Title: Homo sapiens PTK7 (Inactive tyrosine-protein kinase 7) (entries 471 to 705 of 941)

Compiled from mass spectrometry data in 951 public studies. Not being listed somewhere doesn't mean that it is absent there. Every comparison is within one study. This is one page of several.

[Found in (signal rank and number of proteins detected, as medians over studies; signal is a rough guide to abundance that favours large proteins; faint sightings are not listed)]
- PSN1 cells  no. 4100 of 8900 (1 study)
- H441 cells  no. 3800 of 7600 (3 studies, 1800 to 4000)
- lung endothelial cells  no. 4000 of 8500 (1 study)
- colon goblet cells  no. 3600 of 6800 (1 study)
- RS4;11 cells  no. 3300 of 5800 (1 study)
- Huh7 xenograft tumor (Homo sapiens with Mus musculus)  no. 2900 of 4400 (1 study)
- exocrine pancreas  no. 3600 of 6700 (1 study)
- EBC-1 cells  no. 3700 of 7100 (1 study)
- A549-ACE2 cells (Homo sapiens with Severe acute respiratory syndrome coronavirus 2)  no. 3200 of 5200 (1 study)
- Capan-2 cells  no. 3100 of 4900 (1 study)
- HPAF-II cells  no. 3200 of 4900 (1 study)
- CD4+ T cells  no. 4000 of 7700 (1 study)
- A375 cells  no. 3700 of 6200 (9 studies, middle half 2800 to 4400)
- A549 cells (Homo sapiens with Simian adenovirus Y25 with Severe acute respiratory syndrome coronavirus 2)  no. 3700 of 6400 (1 study)
- LNCaP AI cells  no. 3800 of 6700 (1 study)
- umbilical vein endothelial cells  no. 3600 of 5900 (3 studies, 1300 to 4200)
- SW1463 cells  no. 4400 of 8600 (1 study)
- Flp-In 293 cells  no. 4100 of 7700 (1 study)
- SK-BR-3 cells  no. 3500 of 5600 (1 study)
- A375R cells  no. 3500 of 5600 (1 study)
- pancreatic cancer cells  no. 3800 of 6300 (3 studies, 760 to 4100)
- BLM cells  no. 4200 of 7700 (1 study)
- cardiac endothelial cells  no. 4400 of 8400 (1 study)
- A549 cells  no. 4300 of 8000 (2 studies, 3600 to 5100)
- lymphoma cell lines  no. 4700 of 9100 (1 study)
- blood outgrowth endothelial cells  no. 4500 of 8300 (1 study)
- AML cells  no. 4200 of 6600 (1 study)
- SKM-1 cells  no. 4000 of 6000 (1 study)
- SD-1 cells  no. 3900 of 5700 (1 study)
- prefrontal cortex  no. 4800 of 8500 (1 study)
- H460 cells  no. 4300 of 6500 (1 study)
- white matter  no. 4500 of 6900 (1 study)
- kidney endothelial cells  no. 5100 of 8500 (1 study)
- fibroblasts (Homo sapiens with human cytomegalovirus)  no. 4500 of 6600 (1 study)
- mobilized peripheral blood CD34+ cells  no. 5400 of 8300 (1 study)

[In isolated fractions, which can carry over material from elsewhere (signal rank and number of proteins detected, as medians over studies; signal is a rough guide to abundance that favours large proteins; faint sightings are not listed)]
- SUP-B15 cells, cell surface  no. 13 of 2300 (1 study)
- HFFF-TERT fibroblasts, cell surface  no. 12 of 1900 (2 studies, 10 to 14)
- N/TERT keratinocytes, cell surface  no. 16 of 2800 (1 study)
- T128 cells, cell surface  no. 16 of 2800 (1 study)
- iPSC-derived astrocytes, extracellular vesicles  no. 23 of 3600 (1 study)
- TOM-1 cells, cell surface  no. 21 of 2300 (1 study)
- HaCaT cells, cell surface  no. 15 of 1100 (1 study)
- pancreatic stellate cells, cell surface  no. 19 of 1800 (1 study)
- iPSC-derived astrocytes, extracellular vesicles (Homo sapiens with JC polyomavirus)  no. 31 of 3600 (1 study)
- B-ALL cell lines, cell surface  no. 16 of 750 (1 study)
- SH-SY5Y cells, cell surface  no. 29 of 2300 (1 study)
- REH cells, cell surface  no. 31 of 2300 (1 study)
- RS4;11 cells, cell surface  no. 36 of 2600 (1 study)
- BEL-1 cells, cell surface  no. 36 of 2300 (1 study)
- OVCAR-8 cells, cell surface  no. 28 of 1300 (1 study)
- SEM cells, cell surface  no. 66 of 2400 (1 study)
- 1411H cells, culture medium  no. 45 of 990 (1 study)
- glioma cells, extracellular vesicles  no. 47 of 980 (1 study)
- HCT116 cells, membranes  no. 92 of 3100 (2 studies, 53 to 130)
- Ewing sarcoma xenograft tumors, plasma membrane (Homo sapiens with Mus musculus)  no. 72 of 1800 (1 study)
- COLO 205 cells, culture medium  no. 85 of 2200 (1 study)
- BV-173 cells, cell surface  no. 96 of 2500 (1 study)
- MDA-MB-231 cells, cell surface  no. 43 of 450 (1 study)
- MDA-MB-468 cells, culture medium  no. 100 of 2400 (1 study)
- HF-TERT fibroblasts, cell surface (Homo sapiens with human cytomegalovirus)  no. 100 of 1700 (1 study)
- HEK293T cells, REEP5-positive ER membrane vesicles  no. 160 of 3700 (1 study)
- A431 cells, culture medium  no. 94 of 1100 (1 study)
- RKO cells, culture medium  no. 130 of 2200 (1 study)
- endometrial stromal cells, culture medium  no. 73 of 620 (1 study)
- PC-3 cells, extracellular vesicles  no. 150 of 2300 (2 studies, 47 to 250)
- MIA PaCa-2 cells, cell surface  no. 110 of 1300 (1 study)
- HT-29 cells, culture medium  no. 140 of 2200 (1 study)
- HEK293T cells, extracellular vesicles  no. 150 of 2300 (4 studies, 82 to 200)
- colorectal cancer organoids, culture medium  no. 190 of 3700 (1 study)
- PANC-1 cells, culture medium  no. 130 of 1600 (3 studies, 110 to 660)
- PANC-1 cells, cell surface  no. 120 of 1400 (1 study)
- SH-SY5Y cells, plasma membrane  no. 250 of 4600 (1 study)
- pancreatic cancer cell lines, cell surface  no. 220 of 3600 (1 study)
- iPSC-derived cardiomyocytes, culture medium  no. 150 of 1500 (1 study)
- mesenchymal stromal cells, extracellular vesicles  no. 180 of 2200 (1 study)
- HCT116 cells, culture medium  no. 200 of 2400 (2 studies, 110 to 280)
- LAPC-4 cells, extracellular vesicles  no. 300 of 5600 (1 study)
- kidney organoids, cell surface  no. 76 of 350 (1 study)
- LNCaP cells, extracellular vesicles  no. 260 of 3800 (1 study)
- SH-SY5Y cells, mitochondria  no. 230 of 3000 (1 study)
- HEK293T cells, lysosomes  no. 230 of 2600 (1 study)
- MRC-5 cells, extracellular vesicles  no. 130 of 860 (2 studies, 13 to 250)
- BxPC-3 cells, culture medium  no. 230 of 2600 (1 study)
- SW480 cells, culture medium  no. 280 of 3700 (2 studies, 180 to 380)
- HNSCC cell lines, culture medium  no. 250 of 3000 (1 study)
- fibroblasts, organelles  no. 380 of 6700 (1 study)
- trophectoderm stem cells, extracellular vesicles  no. 220 of 2300 (1 study)
- PANC-1 cells, extracellular vesicles  no. 240 of 2500 (1 study)
- MT-2 cells, extracellular vesicles (Homo sapiens with human T-lymphotropic virus 1)  no. 110 of 570 (1 study)
- lung adenocarcinoma cell lines, membranes  no. 230 of 2200 (1 study)
- fibroblasts, culture medium  no. 180 of 1300 (1 study)
- mesenchymal stem cells, culture medium  no. 160 of 950 (1 study)
- HBEC34-KT cells, culture medium  no. 200 of 1400 (1 study)
- fibroblasts, organelles (Homo sapiens with Murine respirovirus)  no. 440 of 6700 (1 study)
- keratinocytes, culture medium  no. 200 of 1400 (2 studies, 190 to 210)
- pancreatic stellate cells, culture medium  no. 180 of 1100 (1 study)
- plasma cells, cell surface  no. 330 of 3500 (1 study)
- A3.01 cells, extracellular vesicles  no. 160 of 770 (1 study)
- adipose-derived stem cells, culture medium  no. 150 of 700 (1 study)
- cardiac progenitor cells, extracellular vesicles  no. 220 of 1300 (1 study)
- Caco-2 cells, culture medium  no. 280 of 2200 (1 study)
- trophectoderm stem cells, cell surface  no. 190 of 1000 (1 study)
- MDA-MB-231 cells, extracellular vesicles  no. 250 of 1800 (3 studies, 160 to 320)
- iPSC-derived astrocytes, culture medium  no. 340 of 3100 (1 study)
- HBEC3-KT cells, culture medium  no. 130 of 460 (1 study)
- myotubes, culture medium  no. 310 of 2500 (1 study)
- skin fibroblasts, extracellular vesicles  no. 140 of 520 (1 study)
- foreskin fibroblasts, cytoplasm  no. 490 of 5900 (1 study)
- MDA-MB-231 cells, culture medium  no. 340 of 2700 (3 studies, 310 to 350)
- MRC-5 cells, membranes  no. 350 of 2800 (1 study)
- retina, RIPA buffer extract  no. 450 of 4600 (1 study)
- MCF10A cells, extracellular vesicles  no. 210 of 1000 (1 study)
- NGP cells, plasma membrane  no. 500 of 5500 (1 study)
- Jurkat cells, extracellular vesicles  no. 430 of 4100 (2 studies, 340 to 520)
- MIA PaCa-2 cells, culture medium  no. 220 of 1100 (1 study)
- HT-29 cells, extracellular vesicles  no. 330 of 2300 (1 study)
- vascular smooth muscle cells, extracellular vesicles  no. 430 of 3900 (1 study)
- COLO 205 cells, extracellular vesicles  no. 320 of 2100 (1 study)
- H3255 cells, culture medium  no. 210 of 840 (1 study)
- HaCaT cells, culture medium  no. 250 of 1200 (2 studies, 120 to 380)
- metastatic melanoma tissue, extracellular vesicles  no. 560 of 6000 (1 study)
- NCI-H2081 cells, culture medium  no. 280 of 1400 (1 study)
- cancer-associated fibroblasts, culture medium  no. 350 of 2300 (2 studies, 120 to 580)
- NBL-S cells, plasma membrane  no. 510 of 4800 (1 study)
- H1975 cells, culture medium  no. 190 of 640 (1 study)
- HCT116 cells, extracellular vesicles  no. 260 of 1200 (2 studies, 140 to 390)
- NLF cells, plasma membrane  no. 490 of 4300 (1 study)
- neuroblastoma xenograft, plasma membrane  no. 490 of 4300 (1 study)
- HCT116 cells, cytoplasm  no. 430 of 3200 (1 study)
- Kelly cells, plasma membrane  no. 440 of 3400 (1 study)
- HPDE cells, culture medium  no. 340 of 2000 (1 study)
- SW480 cells, extracellular vesicles  no. 310 of 1600 (2 studies, 240 to 380)
- Man-13 embryonic stem cells, culture medium  no. 380 of 2300 (1 study)
- SK-N-BE(2)-C cells, plasma membrane  no. 550 of 4900 (1 study)
- BJAB cells, cell surface  no. 240 of 940 (1 study)
- ARPE-19 cells, early endosomes  no. 410 of 2600 (1 study)
- HCC4011 cells, culture medium  no. 240 of 850 (1 study)
- DiFi cells, supermeres  no. 270 of 1100 (2 studies, 90 to 450)
- bone marrow mesenchymal stromal cells, culture medium  no. 360 of 1900 (1 study)
- HIPEC cells, extracellular vesicles  no. 390 of 2200 (1 study)
- rhabdomyosarcoma cells, membranes  no. 560 of 4500 (1 study)
- retina, lysis buffer extract  no. 560 of 4400 (1 study)
- retinal pigment epithelium, mitochondria-enriched fraction  no. 560 of 4100 (1 study)
- placental mesenchymal stromal cells, extracellular vesicles  no. 260 of 880 (1 study)
- myoblasts, membranes  no. 480 of 3000 (1 study)
- Caco-2 cells, membranes  no. 460 of 2600 (1 study)
- AGS cells, extracellular vesicles (Homo sapiens with Helicobacter pylori)  no. 360 of 1600 (1 study)
- glioblastoma cells, culture medium  no. 440 of 2300 (2 studies, 390 to 480)
- amniotic fluid, extracellular vesicles  no. 580 of 4100 (2 studies, 330 to 840)
- WI-26 fibroblasts, culture medium  no. 410 of 2000 (1 study)
- SHEP21N cells, membranes  no. 520 of 3200 (1 study)
- kidney organoids, cellular fraction  no. 600 of 4100 (1 study)
- RL95-2 cells, extracellular vesicles  no. 360 of 1400 (1 study)
- 3D bone model, culture medium  no. 450 of 2300 (1 study)
- fibroblasts, mitochondria  no. 460 of 2300 (1 study)
- IMR-5 cells, plasma membrane  no. 650 of 4500 (1 study)
- Expi293F cells, extracellular vesicles  no. 520 of 2900 (1 study)
- HEK293 cells, mitochondria  no. 570 of 3400 (5 studies, 370 to 1000)
- fibroblasts, nucleus  no. 800 of 6600 (1 study)
- blood plasma, depleted of abundant proteins  no. 510 of 2600 (2 studies, 260 to 750)
- stem cells from human exfoliated deciduous teeth, culture medium  no. 480 of 2100 (1 study)
- MCF-7 cells, extracellular vesicles  no. 480 of 2100 (1 study)
- H522 cells, culture medium  no. 370 of 1300 (1 study)
- fibroblasts, nucleus (Homo sapiens with Murine respirovirus)  no. 860 of 6600 (1 study)
- HIPEC cells, extracellular vesicles (Homo sapiens with Human betaherpesvirus 5)  no. 520 of 2300 (1 study)
- NB-EBC1 cells, plasma membrane  no. 780 of 5000 (1 study)
- dermal fibroblasts, extracellular matrix  no. 410 of 1400 (1 study)
- HCT116 cells, nucleus  no. 710 of 4100 (2 studies, 460 to 960)
- AGS cells, extracellular vesicles  no. 430 of 1400 (1 study)
- HEK293 cells, culture medium  no. 490 of 1900 (2 studies, 280 to 710)
- ARPE-19 cells, extracellular vesicles  no. 500 of 1700 (1 study)
- virions (Human betaherpesvirus 5 with Homo sapiens)  no. 640 of 2800 (1 study)
- induced pluripotent stem cells, mitochondria-enriched membranes  no. 740 of 3300 (1 study)
- colorectal cancer cell lines, culture medium  no. 840 of 4100 (1 study)
- DOK cells, migrasomes  no. 620 of 2300 (1 study)
- glioblastoma cells, mitochondria-associated membranes  no. 1200 of 7500 (1 study)
- engineered vascular tissue, soluble extract  no. 1200 of 8100 (1 study)
- HCT116 cells, mitochondria  no. 720 of 2700 (1 study)
- fibroblasts, mitochondria-enriched membranes  no. 770 of 3100 (1 study)
- dental pulp stem cells, culture medium  no. 670 of 2300 (1 study)
- A549 cells, early endosomes (Homo sapiens with Influenza A virus)  no. 1300 of 7400 (1 study)
- IMR-90 cells, soluble fraction  no. 1300 of 7100 (1 study)
- HEK293 cells, soluble fraction  no. 1000 of 4300 (1 study)
- ASC52telo cells, extracellular vesicles  no. 970 of 3700 (1 study)
- engineered vascular tissue, ECM-enriched extract (guanidine)  no. 1500 of 7800 (1 study)
- PC-3 cells, membranes  no. 1100 of 4600 (1 study)
- U2OS cells, mitochondrial membranes  no. 1000 of 3600 (1 study)
- HEK293T cells, microsomes  no. 1400 of 6400 (1 study)
- foreskin fibroblasts, nucleus  no. 1200 of 4500 (1 study)
- LS1034 cells, culture medium  no. 1300 of 5700 (1 study)
- pancreatic cancer cell lines, culture medium  no. 1200 of 4100 (1 study)
- A549 cells, late endosomes (Homo sapiens with Influenza A virus)  no. 1500 of 7200 (1 study)
- iPSC-derived cardiac fibroblast matrix, decellularized extracellular matrix  no. 1400 of 5700 (1 study)
- lung cancer cell lines, culture medium  no. 1200 of 4100 (1 study)
- IMR-90 cells, insoluble fraction  no. 2000 of 7300 (1 study)

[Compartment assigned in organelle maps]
- plasma membrane  U2OS cells, Flp-In 293 cells, MRC-5 cells, fibroblasts, HFFF2 cells, HCC827 cells, NCI-H322 cells, U251 cells, HEK293 cells, SGBS preadipocytes, iNeurons, CFBE41o- cells

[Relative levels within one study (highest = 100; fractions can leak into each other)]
- soft tissue cancer cell lines 100, endometrium cancer cell lines 94, bone cancer cell lines 72, central nervous system cancer cell lines 64, down to kidney cancer cell lines 12
- hCMEC/D3 cells plasma membrane 100, hCMEC/D3 cells crude membranes 80, HBMEC/ciB cells plasma membrane 20, HBMEC/ciB cells crude membranes 18
- HCC1569 cells 100, HCC70 cells 98, HCC1187 cells 82, HCC1937 cells 80, down to SK-BR-3 cells 34
- MDA-MB-157 cells 100, HCC1143 cells 71, BT-20 cells 64, T47D cells 53, down to HCC1419 cells 27
- HCC2157 cells 100, BT-549 cells 61, HCC1599 cells 60, MDA-MB-468 cells 51, down to MDA-MB-231 cells 38
- hepatic stellate cells 100, liver sinusoidal endothelial cells 2
- foreskin fibroblasts 100, embryoid bodies 44, induced pluripotent stem cells 31
- induced pluripotent stem cells 100, RKO cells 57, HT-29 cells 42
- TOM-1 cells cell surface 100, SUP-B15 cells cell surface 91, REH cells cell surface 56, RS4;11 cells cell surface 27, down to KOPN-8 cells cell surface 1
- RPMI-7951 cells 100, SH-4 cells 22, SK-MEL-1 cells 21, SK-MEL-3 cells 18, down to G-361 cells 13
- COR-L24 cells 100, KYSE-270 cells 68, TT cells 22, SU.86.86 cells 21
- foreskin fibroblasts 100, embryonic stem cells 10, 2102Ep cells 3
- Caco-2 cells membranes 100, PNT2 cells membranes 35
- induced pluripotent stem cells 100, iPSC-derived endothelial cells 68, HUVEC 11
- fractions of trophectoderm stem cells: extracellular vesicles 100, nanovesicles 4, whole 3
- CAL-33 cells 100, SK-N-AS cells 71, HEK293T cells 32, Jurkat cells 22
- HCT116 cells 100, RPE1 cells 93, U2OS cells 88, HEK293T cells 50
- HepG2 cells 100, HuH-6 cells 69, PH5CH hepatocytes 66, Hep3B cells 37, down to SNU-387 cells 1
- A431 cells 100, LPS141 cells 69, NCI-H1975 cells 43, NCI-H2030 cells 22, down to MCF7 cells 8
- cancer-associated fibroblasts culture medium 100, colorectal cancer cell lines culture medium 58, pancreatic cancer cell lines culture medium 46, lung cancer cell lines culture medium 44
- PANC-1 cells 100, MIA PaCa-2 cells 57, SW1990 cells 49, HPAC cells 19
- GAMG cells 100, HepG2 cells 63, U2OS cells 56, HEK293 cells 28, down to A549 cells 1
- HepG2 cells 100, Huh-6 cells 70, PH5CH cells 65, PH5CH-LTm cells 48, down to SNU-387 cells 1
- NCI-H23 cells culture medium 100, NCI-H1437 cells culture medium 92, NCI-H1975 cells culture medium 38
- GIN8 cells membranes 100, GIN28 cells membranes 64, astrocytes membranes 62
- SK-OV-3 cells 100, KURAMOCHI cells 97, OVSAHO cells 65, A2780 cells 57, down to JHOC-5 cells 22
- fractions of DiFi cells: extracellular vesicles 100, heavy extracellular vesicles 26
- fractions of HEK293T cells: REEP5-positive ER membrane vesicles 100, microsomes 7, whole 4
- fractions of HEK293T cells: SEC61b-positive ER membrane vesicles 100, microsomes 79, whole 51
- fractions of MDA-MB-231 cells: motile vesicles 100, small extracellular vesicles 64, blebbisomes 58, large extracellular vesicles 47

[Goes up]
- human 1BR3-hTERT immortalized fibroblasts | 6 Gy irradiation (48 h) vs untreated, in PBRM1 knockout cells | 1.7× (n=2)
- human A375 melanoma cells | gemcitabine (20 nM, 24 h) vs untreated | 1.6× (n=3)
- human A375 melanoma cells | vemurafenib (24 h) vs untreated | 1.6× (n=3)
- human acute myeloid leukaemia cells | TGS1 knockdown vs control shRNA | 1.5× (n=3)
- surgically resected breast tissue from patients with triple-negative breast cancer | triple-negative breast tumor vs matched adjacent non-tumor tissue | 2× (n=9)
- primary normal human bronchial epithelial cells (NHBE) grown in culture | DZNep vs vehicle, SARS-CoV infected | 1.5× (n=6)
- human BT-549 breast cancer cells vs human MCF-10A breast epithelial cells | BT-549 triple-negative breast cancer cells vs non-tumorigenic MCF-10A cells | 3.1× (n=9)
- human Calu-3 lung adenocarcinoma cells | alpha variant SARS-CoV-2 (7 days) vs not infected | 1.3× (n=3)
- brain microvessels isolated from post-mortem human cortex | development group (neonates and infants) vs children and adults | 5.2× (n=10)